Tb927.1.3450 (Uncharacterized protein), Trypanosoma brucei

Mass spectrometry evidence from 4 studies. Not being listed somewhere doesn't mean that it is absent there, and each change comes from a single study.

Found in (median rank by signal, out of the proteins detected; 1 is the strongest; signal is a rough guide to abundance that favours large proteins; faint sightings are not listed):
• cultured cells — no. 1900 of 3800 (2 studies)
• bloodstream form — no. 2100 of 3900 (1 study)
• bloodstream-form parasites (Trypanosoma brucei brucei with Mus musculus) — no. 2500 of 5300 (1 study)